**Bacteroides thetaiotaomicron tyrS, Tyrosine--tRNA ligase**

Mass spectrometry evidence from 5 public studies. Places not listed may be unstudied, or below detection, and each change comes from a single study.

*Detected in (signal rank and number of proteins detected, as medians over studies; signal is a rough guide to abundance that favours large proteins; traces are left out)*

- cultured cells [no. 300 of 1900 (4 studies, 160 to 370)]
- cultured cells (Bacteroides thetaiotaomicron with Agathobacter rectalis) [no. 310 of 2000 (1 study)]

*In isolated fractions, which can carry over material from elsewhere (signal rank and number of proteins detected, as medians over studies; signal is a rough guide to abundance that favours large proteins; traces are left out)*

- cultured cells, membranes [no. 620 of 3200 (1 study)]